**Mus musculus Ddx43 – RNA helicase**

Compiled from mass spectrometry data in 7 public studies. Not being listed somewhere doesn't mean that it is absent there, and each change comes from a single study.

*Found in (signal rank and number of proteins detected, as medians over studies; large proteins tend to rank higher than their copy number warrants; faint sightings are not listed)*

testis  rank 2100 of 7200 (3 studies, 1100 to 2800)
spermatogonia  rank 2400 of 4600 (1 study)
forearm bone  rank 3300 of 6400 (1 study)
pelvis  rank 3400 of 6100 (1 study)
femur  rank 3800 of 6200 (1 study)

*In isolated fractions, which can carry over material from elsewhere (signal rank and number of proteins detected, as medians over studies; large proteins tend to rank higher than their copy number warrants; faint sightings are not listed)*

pachytene/diplotene/diakinesis spermatocytes, chromatin  rank 460 of 2000 (1 study)

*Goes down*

MYCi361 vs untreated, both activated [primary B cells from mouse lymph nodes]: 2.3× (n=3)